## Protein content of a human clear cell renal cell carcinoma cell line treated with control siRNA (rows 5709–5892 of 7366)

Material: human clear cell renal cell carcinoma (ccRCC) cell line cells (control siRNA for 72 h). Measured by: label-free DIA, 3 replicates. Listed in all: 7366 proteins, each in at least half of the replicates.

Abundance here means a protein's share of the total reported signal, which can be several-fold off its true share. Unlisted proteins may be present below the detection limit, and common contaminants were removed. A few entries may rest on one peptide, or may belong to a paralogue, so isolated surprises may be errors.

5709. PHF1 (PHD finger protein 1) [O43189]	5.9 ppm
5710. CPEB4/CPEB2 (Cytoplasmic polyadenylation element-binding protein 4) [Q17RY0]	5.9 ppm
5711. HDHD3 (Haloacid dehalogenase-like hydrolase domain-containing protein 3) [Q9BSH5]	5.9 ppm
5712. ZCCHC17 (Zinc finger CCHC domain-containing protein 17) [Q9NP64]	5.9 ppm
5713. GLCE (D-glucuronyl C5-epimerase) [O94923]	5.9 ppm
5714. TRAPPC9 (Trafficking protein particle complex subunit 9) [Q96Q05]	5.9 ppm
5715. TENT4B (Terminal nucleotidyltransferase 4B) [Q8NDF8]	5.8 ppm
5716. KMT2D (Histone-lysine N-methyltransferase 2D) [O14686]	5.8 ppm
5717. MYO3B (Myosin-IIIb) [Q8WXR4]	5.8 ppm
5718. LPCAT4 (Lysophospholipid acyltransferase LPCAT4) [Q643R3]	5.8 ppm
5719. AP4B1 (AP-4 complex subunit beta-1) [Q9Y6B7]	5.8 ppm
5720. MCL1 (Induced myeloid leukemia cell differentiation protein Mcl-1) [Q07820]	5.8 ppm
5721. ADGRG6 (Adhesion G-protein coupled receptor G6) [Q86SQ4]	5.8 ppm
5722. TAF5 (Transcription initiation factor TFIID subunit 5) [Q15542]	5.8 ppm
5723. CLK3 (Dual specificity protein kinase CLK3) [P49761]	5.8 ppm
5724. PUS3 (tRNA pseudouridine(38/39) synthase) [Q9BZE2]	5.8 ppm
5725. CASKIN2 (Caskin-2) [Q8WXE0]	5.8 ppm
5726. MOB3A (MOB kinase activator 3A) [Q96BX8]	5.8 ppm
5727. TAB2 (TGF-beta-activated kinase 1 and MAP3K7-binding protein 2) [Q9NYJ8]	5.8 ppm
5728. GPSM1 (G-protein-signaling modulator 1) [Q86YR5]	5.8 ppm
5729. STAP2 (Signal-transducing adaptor protein 2) [Q9UGK3]	5.8 ppm
5730. RHOF (Rho-related GTP-binding protein RhoF) [Q9HBH0]	5.8 ppm
5731. MTX3 (Metaxin-3) [Q5HYI7]	5.8 ppm
5732. ASCC1 (Activating signal cointegrator 1 complex subunit 1) [Q8N9N2]	5.8 ppm
5733. SMARCD3/SMARCD2 (SWI/SNF-related matrix-associated actin-dependent regulator of chromatin subfamily D member 3) [Q6STE5]	5.8 ppm
5734. SHTN1 (Shootin-1) [A0MZ66]	5.8 ppm
5735. DNAH7 (Dynein axonemal heavy chain 7) [Q8WXX0]	5.8 ppm
5736. INPP5F (Phosphatidylinositide phosphatase SAC2) [Q9Y2H2]	5.8 ppm
5737. DOCK8/DOCK7 (Dedicator of cytokinesis protein 8) [Q8NF50]	5.8 ppm
5738. TMEM192 (Transmembrane protein 192) [Q8IY95]	5.8 ppm
5739. NOL12 (Nucleolar protein 12) [Q9UGY1]	5.8 ppm
5740. NCAPD3 (Condensin-2 complex subunit D3) [P42695]	5.8 ppm
5741. SP3 (Transcription factor Sp3) [Q02447]	5.8 ppm
5742. ALS2 (Alsin) [Q96Q42]	5.8 ppm
5743. RIOK2 (Serine/threonine-protein kinase RIO2) [Q9BVS4]	5.8 ppm
5744. KIF3B (Kinesin-like protein KIF3B) [O15066]	5.8 ppm
5745. ARFGEF3 (Brefeldin A-inhibited guanine nucleotide-exchange protein 3) [Q5TH69]	5.8 ppm
5746. EFCAB14 (EF-hand calcium-binding domain-containing protein 14) [O75071]	5.8 ppm
5747. KDM5A (Lysine-specific demethylase 5A) [P29375]	5.7 ppm
5748. PHC3 (Polyhomeotic-like protein 3) [Q8NDX5]	5.7 ppm
5749. GPR39 (G-protein coupled receptor 39) [O43194]	5.7 ppm
5750. LY6K (Lymphocyte antigen 6K) [Q17RY6]	5.7 ppm
5751. SRCAP (Helicase SRCAP) [Q6ZRS2]	5.7 ppm
5752. RB1CC1 (RB1-inducible coiled-coil protein 1) [Q8TDY2]	5.7 ppm
5753. MITD1 (MIT domain-containing protein 1) [Q8WV92]	5.7 ppm
5754. CHKA (Choline kinase alpha) [P35790]	5.7 ppm
5755. MBP (Myelin basic protein) [P02686]	5.7 ppm
5756. DHX34 (Probable ATP-dependent RNA helicase DHX34) [Q14147]	5.7 ppm
5757. HLA-F (HLA class I histocompatibility antigen, alpha chain F) [P30511]	5.7 ppm
5758. EZH2 (Histone-lysine N-methyltransferase EZH2) [Q15910]	5.7 ppm
5759. TBP (TATA-box-binding protein) [P20226]	5.7 ppm
5760. NSD3 (Histone-lysine N-methyltransferase NSD3) [Q9BZ95]	5.7 ppm
5761. CLIC6/CLIC5 (Chloride intracellular channel protein 6) [Q96NY7]	5.7 ppm
5762. CYFIP2 (Cytoplasmic FMR1-interacting protein 2) [Q96F07]	5.7 ppm
5763. DUS1L (tRNA-dihydrouridine(16/17) synthase [NAD(P)(+)]-like) [Q6P1R4]	5.7 ppm
5764. NAT1 (Arylamine N-acetyltransferase 1) [P18440]	5.7 ppm
5765. MRPL42 (Large ribosomal subunit protein mL42) [Q9Y6G3]	5.7 ppm
5766. SHISA2 (Protein shisa-2 homolog) [Q6UWI4]	5.7 ppm
5767. BCAM (Basal cell adhesion molecule) [P50895]	5.7 ppm
5768. XPO6 (Exportin-6) [Q96QU8]	5.7 ppm
5769. KIAA1191 (Putative monooxygenase p33MONOX) [Q96A73]	5.7 ppm
5770. RSAD1 (Radical S-adenosyl methionine domain-containing protein 1, mitochondrial) [Q9HA92]	5.7 ppm
5771. CYBRD1 (Plasma membrane ascorbate-dependent reductase CYBRD1) [Q53TN4]	5.6 ppm
5772. PCIF1 (mRNA (2'-O-methyladenosine-N(6)-)-methyltransferase) [Q9H4Z3]	5.6 ppm
5773. APC (Adenomatous polyposis coli protein) [P25054]	5.6 ppm
5774. MAD2L1BP (MAD2L1-binding protein) [Q15013]	5.6 ppm
5775. DCUN1D4 (DCN1-like protein 4) [Q92564]	5.6 ppm
5776. EMILIN2 (EMILIN-2) [Q9BXX0]	5.6 ppm
5777. GDPD1 (Lysophospholipase D GDPD1) [Q8N9F7]	5.6 ppm
5778. CRELD1 (Protein disulfide isomerase CRELD1) [Q96HD1]	5.6 ppm
5779. SLC39A10 (Zinc transporter ZIP10) [Q9ULF5]	5.6 ppm
5780. INPP4B (Inositol polyphosphate 4-phosphatase type II) [O15327]	5.6 ppm
5781. SHROOM2 (Protein Shroom2) [Q13796]	5.6 ppm
5782. HERC5 (E3 ISG15--protein ligase HERC5) [Q9UII4]	5.6 ppm
5783. CDS2 (Phosphatidate cytidylyltransferase 2) [O95674]	5.6 ppm
5784. CCDC186 (Coiled-coil domain-containing protein 186) [Q7Z3E2]	5.6 ppm
5785. FAM210A (Protein FAM210A) [Q96ND0]	5.6 ppm
5786. MAPKBP1 (Mitogen-activated protein kinase-binding protein 1) [O60336]	5.6 ppm
5787. GALT (Galactose-1-phosphate uridylyltransferase) [P07902]	5.6 ppm
5788. HMGN4 (High mobility group nucleosome-binding domain-containing protein 4) [O00479]	5.6 ppm
5789. TBC1D24 (TBC1 domain family member 24) [Q9ULP9]	5.6 ppm
5790. PPP1R3D (Protein phosphatase 1 regulatory subunit 3D) [O95685]	5.6 ppm
5791. TNIK (TRAF2 and NCK-interacting protein kinase) [Q9UKE5]	5.6 ppm
5792. TNRC6B (Trinucleotide repeat-containing gene 6B protein) [Q9UPQ9]	5.6 ppm
5793. ARMT1 (Damage-control phosphatase ARMT1) [Q9H993]	5.6 ppm
5794. RHBDD1 (Rhomboid-related protein 4) [Q8TEB9]	5.6 ppm
5795. PATZ1 (POZ-, AT hook-, and zinc finger-containing protein 1) [Q9HBE1]	5.6 ppm
5796. MEGF8 (Multiple epidermal growth factor-like domains protein 8) [Q7Z7M0]	5.6 ppm
5797. TGFBR2 (TGF-beta receptor type-2) [P37173]	5.6 ppm
5798. ASXL2 (Putative Polycomb group protein ASXL2) [Q76L83]	5.6 ppm
5799. R3HDM1 (R3H domain-containing protein 1) [Q15032]	5.5 ppm
5800. TBC1D10B (TBC1 domain family member 10B) [Q4KMP7]	5.5 ppm
5801. WDR62 (WD repeat-containing protein 62) [O43379]	5.5 ppm
5802. WWP2/ITCH/WWP1 (NEDD4-like E3 ubiquitin-protein ligase WWP2) [O00308]	5.5 ppm
5803. TDRD7 (Tudor domain-containing protein 7) [Q8NHU6]	5.5 ppm
5804. RHBDD3 (Rhomboid domain-containing protein 3) [Q9Y3P4]	5.5 ppm
5805. ZMYM4 (Zinc finger MYM-type protein 4) [Q5VZL5]	5.5 ppm
5806. RB1 (Retinoblastoma-associated protein) [P06400]	5.5 ppm
5807. APOBEC3G (DNA dC->dU-editing enzyme APOBEC-3G) [Q9HC16]	5.5 ppm
5808. GAN (Gigaxonin) [Q9H2C0]	5.5 ppm
5809. PTGR3 (Prostaglandin reductase 3) [Q8N4Q0]	5.5 ppm
5810. AGL (Glycogen debranching enzyme) [P35573]	5.5 ppm
5811. IFT25 (Intraflagellar transport protein 25 homolog) [Q9Y547]	5.5 ppm
5812. UBE2W (Ubiquitin-conjugating enzyme E2 W) [Q96B02]	5.5 ppm
5813. PDZD8 (PDZ domain-containing protein 8) [Q8NEN9]	5.5 ppm
5814. KATNB1 (Katanin p80 WD40 repeat-containing subunit B1) [Q9BVA0]	5.5 ppm
5815. CHEK1 (Serine/threonine-protein kinase Chk1) [O14757]	5.5 ppm
5816. KRIT1 (Krev interaction trapped protein 1) [O00522]	5.5 ppm
5817. YOD1 (Ubiquitin thioesterase OTU1) [Q5VVQ6]	5.5 ppm
5818. EPB41 (Protein 4.1) [P11171]	5.5 ppm
5819. SSH1 (Protein phosphatase Slingshot homolog 1) [Q8WYL5]	5.5 ppm
5820. KXD1 (KxDL motif-containing protein 1) [Q9BQD3]	5.4 ppm
5821. PRXL2B (Prostamide/prostaglandin F synthase) [Q8TBF2]	5.4 ppm
5822. HMG20A (High mobility group protein 20A) [Q9NP66]	5.4 ppm
5823. HGSNAT (Heparan-alpha-glucosaminide N-acetyltransferase) [Q68CP4]	5.4 ppm
5824. PPCDC (Phosphopantothenoylcysteine decarboxylase) [Q96CD2]	5.4 ppm
5825. PLK1 (Serine/threonine-protein kinase PLK1) [P53350]	5.4 ppm
5826. MTFR1L (Mitochondrial fission regulator 1-like) [Q9H019]	5.4 ppm
5827. P3H2 (Prolyl 3-hydroxylase 2) [Q8IVL5]	5.4 ppm
5828. PHIP (PH-interacting protein) [Q8WWQ0]	5.4 ppm
5829. CMTR2 (Cap-specific mRNA (nucleoside-2'-O-)-methyltransferase 2) [Q8IYT2]	5.4 ppm
5830. DVL3 (Segment polarity protein dishevelled homolog DVL-3) [Q92997]	5.4 ppm
5831. POLD4 (DNA polymerase delta subunit 4) [Q9HCU8]	5.4 ppm
5832. SP140/SP140L (Nuclear body protein SP140) [Q13342]	5.4 ppm
5833. PTAR1 (Protein prenyltransferase alpha subunit repeat-containing protein 1) [Q7Z6K3]	5.4 ppm
5834. MTRR (Methionine synthase reductase) [Q9UBK8]	5.4 ppm
5835. PIAS1 (E3 SUMO-protein ligase PIAS1) [O75925]	5.4 ppm
5836. DNAH8 (Dynein axonemal heavy chain 8) [Q96JB1]	5.4 ppm
5837. CRBN (Protein cereblon) [Q96SW2]	5.4 ppm
5838. CAPN15 (Calpain-15) [O75808]	5.4 ppm
5839. ATR (Serine/threonine-protein kinase ATR) [Q13535]	5.4 ppm
5840. INPP4A (Inositol polyphosphate-4-phosphatase type I A) [Q96PE3]	5.4 ppm
5841. KLF16 (Krueppel-like factor 16) [Q9BXK1]	5.3 ppm
5842. RASA2 (Ras GTPase-activating protein 2) [Q15283]	5.3 ppm
5843. C19orf47 (Uncharacterized protein C19orf47) [Q8N9M1]	5.3 ppm
5844. CRACR2A (EF-hand calcium-binding domain-containing protein 4B) [Q9BSW2]	5.3 ppm
5845. RNF141 (RING finger protein 141) [Q8WVD5]	5.3 ppm
5846. TRAPPC8 (Trafficking protein particle complex subunit 8) [Q9Y2L5]	5.3 ppm
5847. CENPC (Centromere protein C) [Q03188]	5.3 ppm
5848. PRC1 (Protein regulator of cytokinesis 1) [O43663]	5.3 ppm
5849. TTF2 (Transcription termination factor 2) [Q9UNY4]	5.3 ppm
5850. NSUN6 (tRNA (cytosine(72)-C(5))-methyltransferase NSUN6) [Q8TEA1]	5.3 ppm
5851. PAM (Peptidyl-glycine alpha-amidating monooxygenase) [P19021]	5.3 ppm
5852. FZD6 (Frizzled-6) [O60353]	5.3 ppm
5853. MMP10 (Stromelysin-2) [P09238]	5.3 ppm
5854. HNF1B (Hepatocyte nuclear factor 1-beta) [P35680]	5.3 ppm
5855. RGPD1/RGPD2 (RANBP2-like and GRIP domain-containing protein 1) [P0DJD0]	5.3 ppm
5856. CEP170B (Centrosomal protein of 170 kDa protein B) [Q9Y4F5]	5.3 ppm
5857. MED12 (Mediator of RNA polymerase II transcription subunit 12) [Q93074]	5.3 ppm
5858. CCNL1 (Cyclin-L1) [Q9UK58]	5.3 ppm
5859. ORC1 (Origin recognition complex subunit 1) [Q13415]	5.3 ppm
5860. PTPMT1 (Phosphatidylglycerophosphatase and protein-tyrosine phosphatase 1) [Q8WUK0]	5.3 ppm
5861. UNK (RING finger protein unkempt homolog) [Q9C0B0]	5.3 ppm
5862. JMJD1C (Probable JmjC domain-containing histone demethylation protein 2C) [Q15652]	5.3 ppm
5863. MPV17L2 (Mpv17-like protein 2) [Q567V2]	5.3 ppm
5864. COL12A1 (Collagen alpha-1(XII) chain) [Q99715]	5.3 ppm
5865. PBX2 (Pre-B-cell leukemia transcription factor 2) [P40425]	5.3 ppm
5866. LMTK2 (Serine/threonine-protein kinase LMTK2) [Q8IWU2]	5.3 ppm
5867. SAMD4A (Protein Smaug homolog 1) [Q9UPU9]	5.2 ppm
5868. BTBD9 (BTB/POZ domain-containing protein 9) [Q96Q07]	5.2 ppm
5869. MTMR3 (Phosphatidylinositol-3,5-bisphosphate 3-phosphatase MTMR3) [Q13615]	5.2 ppm
5870. EPB41L1 (Band 4.1-like protein 1) [Q9H4G0]	5.2 ppm
5871. ZBTB10 (Zinc finger and BTB domain-containing protein 10) [Q96DT7]	5.2 ppm
5872. CHPT1 (Cholinephosphotransferase 1) [Q8WUD6]	5.2 ppm
5873. TSPYL5 (Testis-specific Y-encoded-like protein 5) [Q86VY4]	5.2 ppm
5874. PARVB/PARVA (Beta-parvin) [Q9HBI1]	5.2 ppm
5875. NDC80 (Kinetochore protein NDC80 homolog) [O14777]	5.2 ppm
5876. TTC28 (Tetratricopeptide repeat protein 28) [Q96AY4]	5.2 ppm
5877. TTC13 (Tetratricopeptide repeat protein 13) [Q8NBP0]	5.2 ppm
5878. RNF167 (E3 ubiquitin-protein ligase RNF167) [Q9H6Y7]	5.2 ppm
5879. CCDC117 (Coiled-coil domain-containing protein 117) [Q8IWD4]	5.2 ppm
5880. COL4A4 (Collagen alpha-4(IV) chain) [P53420]	5.2 ppm
5881. GSTZ1 (Maleylacetoacetate isomerase) [O43708]	5.2 ppm
5882. RIC8B (Chaperone Ric-8B) [Q9NVN3]	5.2 ppm
5883. UBXN8 (UBX domain-containing protein 8) [O00124]	5.2 ppm
5884. ARMCX2 (Armadillo repeat-containing X-linked protein 2) [Q7L311]	5.2 ppm
5885. EDEM3 (ER degradation-enhancing alpha-mannosidase-like protein 3) [Q9BZQ6]	5.2 ppm
5886. NFASC (Neurofascin) [O94856]	5.2 ppm
5887. MEN1 (Menin) [O00255]	5.2 ppm
5888. PRR5L (Proline-rich protein 5-like) [Q6MZQ0]	5.2 ppm
5889. SPC25 (Kinetochore protein Spc25) [Q9HBM1]	5.2 ppm
5890. RSBN1 (Lysine-specific demethylase 9) [Q5VWQ0]	5.2 ppm
5891. SEMA4C (Semaphorin-4C) [Q9C0C4]	5.2 ppm
5892. MIB1 (E3 ubiquitin-protein ligase MIB1) [Q86YT6]	5.2 ppm